## KDM5A, Lysine demethylase 5A in Chlorocebus sabaeus [A0A0D9RHZ2]

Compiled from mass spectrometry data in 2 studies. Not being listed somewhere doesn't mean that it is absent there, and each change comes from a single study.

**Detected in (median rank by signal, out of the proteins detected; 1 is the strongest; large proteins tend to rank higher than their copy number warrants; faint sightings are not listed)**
• COS-7 cells; #4300 of 7900 (1 study)
• Vero E6 cells; #3900 of 6100 (1 study)
• Vero E6 cells (Chlorocebus sabaeus with Severe acute respiratory syndrome coronavirus 2); #4000 of 6100 (1 study)